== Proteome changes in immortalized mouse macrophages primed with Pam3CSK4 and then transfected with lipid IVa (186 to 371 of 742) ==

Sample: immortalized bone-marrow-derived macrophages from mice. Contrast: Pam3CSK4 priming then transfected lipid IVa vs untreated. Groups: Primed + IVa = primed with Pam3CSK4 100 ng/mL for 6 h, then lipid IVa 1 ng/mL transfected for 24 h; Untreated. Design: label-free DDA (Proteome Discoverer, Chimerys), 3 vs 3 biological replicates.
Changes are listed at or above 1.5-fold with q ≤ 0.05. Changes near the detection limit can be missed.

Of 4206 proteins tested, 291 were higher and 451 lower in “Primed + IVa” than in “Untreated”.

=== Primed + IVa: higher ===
gene name	description	fold	q
Usp36	Ubiquitin carboxyl-terminal hydrolase 36	3×	0.001
Ifih1	Interferon-induced helicase C domain-containing protein 1	2.9×	0.0008
Rpl26	Large ribosomal subunit protein uL24	2.9×	0.0004
Atp13a1	Endoplasmic reticulum transmembrane helix translocase	2.9×	0.03
Leng8	Leukocyte receptor cluster member 8 homolog	2.8×	0.008
Prrc2c	Protein PRRC2C	2.8×	0.001
Alox5ap	Arachidonate 5-lipoxygenase-activating protein	2.8×	0.004
Isg15	Ubiquitin-like protein ISG15	2.8×	0.002
Igf2bp2	Insulin-like growth factor 2 mRNA-binding protein 2	2.8×	0.02
Mycbp2	E3 ubiquitin-protein ligase MYCBP2	2.8×	0.02
Pik3r5	Phosphoinositide 3-kinase regulatory subunit 5	2.8×	0.03
Rab24	Ras-related protein Rab-24	2.8×	0.007
Mpeg1	Macrophage-expressed gene 1 protein	2.8×	0.003
Flot1	Flotillin-1	2.8×	0.0002
Arf5	ADP-ribosylation factor 5	2.8×	0.0008
Bcat1	Branched-chain-amino-acid aminotransferase, cytosolic	2.8×	0.0006
Rbm4	RNA-binding protein 4	2.7×	0.02
Fabp4	Fatty acid-binding protein, adipocyte	2.7×	0.001
Ehd1	EH domain-containing protein 1	2.7×	2e-05
Map4	Microtubule-associated protein 4	2.6×	0.0008
Acbd6	Acyl-CoA-binding domain-containing protein 6	2.6×	0.02
Agap3	Arf-GAP with GTPase, ANK repeat and PH domain-containing protein 3	2.6×	0.01
Ca13	Carbonic anhydrase 13	2.6×	0.002
Med24	Mediator of RNA polymerase II transcription subunit 24	2.6×	0.001
Utp23	rRNA-processing protein UTP23 homolog	2.6×	0.03
Def6	Differentially expressed in FDCP 6	2.6×	0.0002
Scoc	Short coiled-coil protein	2.5×	0.01
Rel	Proto-oncogene c-Rel	2.5×	0.005
Sash1	SAM and SH3 domain-containing protein 1	2.5×	0.008
Sptlc2	Serine palmitoyltransferase 2	2.5×	0.01
Prrc2a	Protein PRRC2A	2.5×	0.04
Fuca2	Plasma alpha-L-fucosidase	2.5×	0.006
Rilpl2	RILP-like protein 2	2.5×	0.01
Atad3a	ATPase family AAA domain-containing protein 3A	2.5×	0.02
Pmm1	Phosphomannomutase 1	2.5×	0.05
Vps25	Vacuolar protein-sorting-associated protein 25	2.5×	0.03
Rpl29	Large ribosomal subunit protein eL29	2.5×	0.001
Acyp1	Acylphosphatase-1	2.5×	0.01
Mlkl	Mixed lineage kinase domain-like protein	2.4×	0.002
Atg101	Autophagy-related protein 101	2.4×	0.03
Oasl1	2'-5'-oligoadenylate synthase-like protein 1	2.4×	0.02
Ccl9	C-C motif chemokine 9	2.4×	0.003
Pstpip1	Proline-serine-threonine phosphatase-interacting protein 1	2.4×	0.0003
Cmpk2	UMP-CMP kinase 2, mitochondrial	2.4×	9e-05
Marcks	Myristoylated alanine-rich C-kinase substrate	2.4×	0.0005
Dtymk	Thymidylate kinase	2.4×	0.01
Adgre1	Adhesion G protein-coupled receptor E1	2.3×	0.002
Dcp1a	mRNA-decapping enzyme 1A	2.3×	0.05
Ptrh2	Peptidyl-tRNA hydrolase 2, mitochondrial	2.3×	0.05
Fam98a	Protein FAM98A	2.3×	0.04
Cwc25	Pre-mRNA-splicing factor CWC25 homolog	2.3×	0.01
Elp4	Elongator complex protein 4	2.3×	0.04
Dcakd	Dephospho-CoA kinase domain-containing protein	2.3×	0.002
Il1rn	Interleukin-1 receptor antagonist protein	2.3×	0.006
Afg2a	ATPase family gene 2 protein homolog A	2.3×	0.02
Prex1	Phosphatidylinositol 3,4,5-trisphosphate-dependent Rac exchanger 1 protein	2.3×	0.009
Lrrc59	Leucine-rich repeat-containing protein 59	2.3×	0.008
Pi4k2a	Phosphatidylinositol 4-kinase type 2-alpha	2.3×	0.0002
Sar1a	Small COPII coat GTPase SAR1A	2.2×	0.006
Tom1l2	TOM1-like protein 2	2.2×	0.01
Msr1	Macrophage scavenger receptor types I and II	2.2×	0.001
Ddx10	Probable ATP-dependent RNA helicase DDX10	2.2×	0.03
Crtap	Cartilage-associated protein	2.2×	0.0007
Sltm	SAFB-like transcription modulator	2.2×	0.02
Arap1	Arf-GAP with Rho-GAP domain, ANK repeat and PH domain-containing protein 1	2.2×	0.0003
Skap2	Src kinase-associated phosphoprotein 2	2.2×	0.0003
Gsr	Glutathione reductase, mitochondrial	2.2×	0.0006
Rab11fip1	Rab11 family-interacting protein 1	2.2×	0.01
Edc3	Enhancer of mRNA-decapping protein 3	2.2×	0.03
Fmr1	Fragile X messenger ribonucleoprotein 1	2.1×	0.03
Map7d1	MAP7 domain-containing protein 1	2.1×	0.03
Stk10	Serine/threonine-protein kinase 10	2.1×	0.009
Tlk1	Serine/threonine-protein kinase tousled-like 1	2.1×	0.01
Ifi211	Interferon-activable protein 211	2.1×	0.0002
Arg1	Arginase-1	2.1×	0.0007
Pdia5	Protein disulfide-isomerase A5	2.1×	0.03
Micall2	MICAL-like protein 2	2.1×	0.008
Pik3ap1	Phosphoinositide 3-kinase adapter protein 1	2.1×	9e-05
Lgals3bp	Galectin-3-binding protein	2.1×	0.001
Acsl1	Long-chain-fatty-acid--CoA ligase 1	2.1×	0.01
Gtf2e2	General transcription factor IIE subunit 2	2.1×	0.04
Faim	Fas apoptotic inhibitory molecule 1	2.1×	0.04
Ikbke	Inhibitor of nuclear factor kappa-B kinase subunit epsilon	2.1×	0.005
Cfp	Properdin	2.1×	0.03
Pld3	5'-3' exonuclease PLD3	2.1×	0.007
Acod1	Cis-aconitate decarboxylase	2×	0.004
Q9D7E4	UPF0449 protein C19orf25 homolog	2×	0.02
Creld2	Protein disulfide isomerase Creld2	2×	0.002
Ap3s1	AP-3 complex subunit sigma-1	2×	0.003

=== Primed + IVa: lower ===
gene name	description	fold	q
Etfdh	Electron transfer flavoprotein-ubiquinone oxidoreductase, mitochondrial	4.1×	0.04
Alcam	CD166 antigen	4.1×	0.001
Timm50	Mitochondrial import inner membrane translocase subunit TIM50	4.1×	0.01
Tmod1	Tropomodulin-1	4×	0.02
Paxbp1	PAX3- and PAX7-binding protein 1	4×	0.03
Rasal3	RAS protein activator like-3	4×	0.002
Atl3	Atlastin-3	4×	0.03
Mrpl14	Large ribosomal subunit protein uL14m	3.9×	0.002
Osbpl8	Oxysterol-binding protein-related protein 8	3.9×	0.04
Dnajc24	DnaJ homolog subfamily C member 24	3.9×	0.05
Wdhd1	WD repeat and HMG-box DNA-binding protein 1	3.9×	0.002
Acads	Short-chain specific acyl-CoA dehydrogenase, mitochondrial	3.8×	0.01
Ctnna1	Catenin alpha-1	3.8×	0.002
Mrpl28	Large ribosomal subunit protein bL28m	3.8×	0.002
Mrpl49	Large ribosomal subunit protein mL49	3.8×	0.02
Acot9	Acyl-coenzyme A thioesterase 9, mitochondrial	3.8×	0.02
Sos1	Son of sevenless homolog 1	3.7×	0.003
Ndufa5	NADH dehydrogenase [ubiquinone] 1 alpha subcomplex subunit 5	3.7×	0.004
Clpx	ATP-dependent clpX-like chaperone, mitochondrial	3.7×	0.001
Cox6c	Cytochrome c oxidase subunit 6C	3.6×	0.008
Nudt16l1	Tudor-interacting repair regulator protein	3.6×	0.02
Iars2	Isoleucine--tRNA ligase, mitochondrial	3.6×	0.001
Anln	Anillin	3.6×	0.05
Ak3	GTP:AMP phosphotransferase AK3, mitochondrial	3.6×	0.02
Oxnad1	Oxidoreductase NAD-binding domain-containing protein 1	3.5×	0.04
Pcca	Propionyl-CoA carboxylase alpha chain, mitochondrial	3.5×	0.04
Tmlhe	Trimethyllysine dioxygenase, mitochondrial	3.5×	0.01
Noc3l	Nucleolar complex protein 3 homolog	3.5×	0.01
Ndufs1	NADH-ubiquinone oxidoreductase 75 kDa subunit, mitochondrial	3.5×	0.003
Mrpl18	Large ribosomal subunit protein uL18m	3.5×	0.01
Bcat2	Branched-chain-amino-acid aminotransferase, mitochondrial	3.4×	0.02
Mrpl39	Large ribosomal subunit protein mL39	3.4×	0.02
Lonp1	Lon protease homolog, mitochondrial	3.4×	0.003
Ly9	T-lymphocyte surface antigen Ly-9	3.4×	0.005
Ikzf1	DNA-binding protein Ikaros	3.4×	0.008
Nopchap1	NOP protein chaperone 1	3.4×	0.03
Mrpl3	Large ribosomal subunit protein uL3m	3.4×	0.004
Hsd17b10	3-hydroxyacyl-CoA dehydrogenase type-2	3.4×	0.02
Pmpcb	Mitochondrial-processing peptidase subunit beta	3.4×	0.001
Sdha	Succinate dehydrogenase [ubiquinone] flavoprotein subunit, mitochondrial	3.3×	0.001
Abcd3	ATP-binding cassette sub-family D member 3	3.3×	0.002
Hadhb	Trifunctional enzyme subunit beta, mitochondrial	3.3×	0.001
Sulf2	Extracellular sulfatase Sulf-2	3.3×	0.001
Ndufv2	NADH dehydrogenase [ubiquinone] flavoprotein 2, mitochondrial	3.3×	0.03
Smg9	Nonsense-mediated mRNA decay factor SMG9	3.3×	0.005
Idh2	Isocitrate dehydrogenase [NADP], mitochondrial	3.3×	0.001
Dbt	Lipoamide acyltransferase component of branched-chain alpha-keto acid dehydrogenase complex, mitochondrial	3.3×	0.003
Tdrd3	Tudor domain-containing protein 3	3.3×	0.007
Mrps26	Small ribosomal subunit protein mS26	3.3×	0.008
Arfip2	Arfaptin-2	3.2×	0.03
Cdk7	Cyclin-dependent kinase 7	3.2×	0.04
Ndufs6	NADH dehydrogenase [ubiquinone] iron-sulfur protein 6, mitochondrial	3.2×	0.001
Acat1	Acetyl-CoA acetyltransferase, mitochondrial	3.2×	0.002
Glrx5	Glutaredoxin-related protein 5, mitochondrial	3.2×	0.002
Dap3	Small ribosomal subunit protein mS29	3.2×	0.003
Ndufs3	NADH dehydrogenase [ubiquinone] iron-sulfur protein 3, mitochondrial	3.2×	0.01
Rfc1	Replication factor C subunit 1	3.2×	0.03
Arl6ip5	PRA1 family protein 3	3.1×	0.01
Gng2	Guanine nucleotide-binding protein G(I)/G(S)/G(O) subunit gamma-2	3.1×	0.002
Lrpprc	Leucine-rich PPR motif-containing protein, mitochondrial	3.1×	0.001
Kifc1	Kinesin-like protein KIFC1	3.1×	0.0002
Haus4	HAUS augmin-like complex subunit 4	3.1×	0.03
Itga6	Integrin alpha-6	3.1×	0.0004
Grpel1	GrpE protein homolog 1, mitochondrial	3.1×	0.009
Ndufv1	NADH dehydrogenase [ubiquinone] flavoprotein 1, mitochondrial	3.1×	0.03
Sdf4	45 kDa calcium-binding protein	3×	0.01
Camk2g	Calcium/calmodulin-dependent protein kinase type II subunit gamma	3×	0.02
Uqcrc2	Cytochrome b-c1 complex subunit 2, mitochondrial	3×	0.01
Ada	Adenosine deaminase	3×	0.02
Atp5mf	ATP synthase F(0) complex subunit f, mitochondrial	3×	0.007
Taf6l	TAF6-like RNA polymerase II p300/CBP-associated factor-associated factor 65 kDa subunit 6L	3×	0.006
Mtdh	Protein LYRIC	3×	0.01
Gls	Glutaminase kidney isoform, mitochondrial	2.9×	0.002
Acadm	Medium-chain specific acyl-CoA dehydrogenase, mitochondrial	2.9×	0.001
Ndufa6	NADH dehydrogenase [ubiquinone] 1 alpha subcomplex subunit 6	2.9×	0.03
Nck1	SH2/SH3 adapter protein Nck1	2.9×	0.006
Mrps27	Small ribosomal subunit protein mS27	2.9×	0.01
Daglb	Diacylglycerol lipase-beta	2.9×	0.007
Yars2	Tyrosine--tRNA ligase, mitochondrial	2.9×	0.005
Irf2bp1	Interferon regulatory factor 2-binding protein 1	2.9×	0.04
Clybl	Citramalyl-CoA lyase, mitochondrial	2.8×	0.004
Mien1	Migration and invasion enhancer 1	2.8×	0.02
Acad9	Complex I assembly factor ACAD9, mitochondrial	2.8×	0.002
Aldh18a1	Delta-1-pyrroline-5-carboxylate synthase	2.8×	0.003
Pdhb	Pyruvate dehydrogenase E1 component subunit beta, mitochondrial	2.8×	0.006
Etfb	Electron transfer flavoprotein subunit beta	2.8×	0.001
Fam107b	Protein FAM107B	2.8×	0.01
Rftn1	Raftlin	2.8×	0.008
Pdha1	Pyruvate dehydrogenase E1 component subunit alpha, somatic form, mitochondrial	2.7×	0.001
Mettl13	eEF1A lysine and N-terminal methyltransferase	2.7×	0.01

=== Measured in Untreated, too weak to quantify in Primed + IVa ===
gene	description	replicates detected
Ralgapb	Ral GTPase-activating protein subunit beta	3/3
Hrob	Homologous recombination OB-fold protein	3/3
Sorbs1	Sorbin and SH3 domain-containing protein 1	3/3
Trpc4ap	Short transient receptor potential channel 4-associated protein	3/3
Slc12a2	Solute carrier family 12 member 2	3/3
Wrap53	Telomerase Cajal body protein 1	3/3
Mto1	5-taurinomethyluridine-[tRNA] synthase subunit MTO1, mitochondrial	3/3